== Neurospora crassa Ser/Thr protein phosphatase (NCU00665) ==

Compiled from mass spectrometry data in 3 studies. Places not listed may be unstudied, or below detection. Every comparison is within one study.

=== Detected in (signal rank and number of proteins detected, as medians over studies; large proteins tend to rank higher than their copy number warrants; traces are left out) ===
* mycelium | #1400 of 3600 (1 study)
* cultured cells | #1600 of 3200 (2 studies, 1500 to 1700)
* conidia | #1900 of 3600 (1 study)